# MOSPD3 Motile sperm domain-containing protein 3, Homo sapiens

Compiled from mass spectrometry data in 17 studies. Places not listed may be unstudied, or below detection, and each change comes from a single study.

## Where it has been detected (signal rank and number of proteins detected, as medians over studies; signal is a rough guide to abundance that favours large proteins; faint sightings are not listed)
- sperm | #1100 of 3300 (6 studies, 990 to 2300)
- Jurkat cells | #4900 of 7500 (1 study)
- MV4-11 cells | #5000 of 7400 (1 study)
- SK-MEL-28 cells | #7200 of 11000 (1 study)

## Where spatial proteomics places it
- endoplasmic reticulum | iNeurons

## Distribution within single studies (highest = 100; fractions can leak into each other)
- HCC1569 cells 100, HCC1187 cells 78, HCC70 cells 77, BT-549 cells 76, down to HCC1937 cells 47
- MOLT-14 cells 100, PEER cells 100, COG-LL-317 cells 93, MOLT-13 cells 91, down to COG-LL-402h cells 34

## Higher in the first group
- 10 mM FAC vs untreated [human Huh7 hepatoma cells]: 1.5-fold (n=4)
- 10 mM FAC with copper vs untreated [human Huh7 hepatoma cells]: 1.5-fold (n=4)
- ATG12 knockout vs wild type [human H9 embryonic stem cell-derived induced neurons at day 20 of differentiation]: 2.1-fold (n=4)
- day 10 of neuronal differentiation vs undifferentiated iPSCs [human KOLF2.1J iPSCs differentiated into neurons in culture]: quantified only in day 10 (n=5)
- day 14 of neuronal differentiation vs undifferentiated iPSCs [human KOLF2.1J iPSCs differentiated into neurons in culture]: quantified only in day 14 (n=5)
- day 21 of neuronal differentiation vs undifferentiated iPSCs [human KOLF2.1J iPSCs differentiated into neurons in culture]: quantified only in day 21 (n=5)

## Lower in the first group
- CL1-5 cell line vs CL1-0 cell line [membrane proteins from human lung adenocarcinoma cell lines]: quantified only in CL1-0 (n=3)
- compound T (48 h) vs DMSO [human PC3 cells]: 1.6-fold (n=3)
- differentiation for 10 days vs undifferentiated, wild type [human SH-SY5Y neuroblastoma cells]: quantified only in WT undifferentiated (n=3)